Title: Gallus gallus ApaG domain-containing protein (POLDIP2)

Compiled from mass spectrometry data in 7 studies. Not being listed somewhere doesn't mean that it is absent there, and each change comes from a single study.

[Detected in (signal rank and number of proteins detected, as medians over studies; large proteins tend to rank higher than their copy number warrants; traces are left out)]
liver: rank 690 of 5300 (1 study)
bursa of Fabricius (Gallus gallus with Reticuloendotheliosis virus): rank 1500 of 5600 (1 study)
DT40 cells: rank 1400 of 5100 (2 studies, 1200 to 1700)
chondrogenic micromass culture: rank 1900 of 5900 (1 study)
brain: rank 3400 of 6300 (1 study)

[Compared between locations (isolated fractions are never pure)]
Gallus gallus embryo cells; migrasomes (trypsin) vs cell body: 2.1-fold higher (n=2)